**C1QA – Complement C1q subcomponent subunit A in Sus scrofa [Q69DL0]**

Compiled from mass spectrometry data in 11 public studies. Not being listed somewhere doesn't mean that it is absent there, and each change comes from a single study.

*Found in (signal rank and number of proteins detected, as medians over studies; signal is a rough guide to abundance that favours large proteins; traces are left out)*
• blood plasma | no. 120 of 1000 (1 study)
• articular cartilage | no. 180 of 520 (1 study)
• blood serum | no. 190 of 320 (1 study)
• breast | no. 500 of 2200 (1 study)
• small intestine submucosa | no. 450 of 1300 (1 study)
• proximal colon | no. 800 of 3500 (1 study)
• jejunum | no. 800 of 3500 (1 study)
• cerebrospinal fluid | no. 380 of 740 (1 study)
• duodenum | no. 1200 of 3500 (1 study)
• lung | no. 2100 of 4600 (1 study)
• lung | no. 2700 of 6100 (1 study)

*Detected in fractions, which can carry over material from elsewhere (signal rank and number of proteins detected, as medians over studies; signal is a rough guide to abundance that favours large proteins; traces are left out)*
• blood serum, depleted of abundant proteins | no. 84 of 390 (1 study)
• blood plasma, depleted of abundant proteins | no. 180 of 1100 (1 study)
• breast, decellularized extracellular matrix | no. 220 of 1300 (1 study)

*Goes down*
• abdominal sepsis with early APRV vs sham laparotomy — blood plasma of female Yorkshire pigs depleted of abundant proteins, 36 h into the experiment — 2-fold (n=4)
• endpoint after lavage and harmful ventilation vs before injury — lung biopsies of anaesthetised Yorkshire pigs — 4.8-fold (n=2)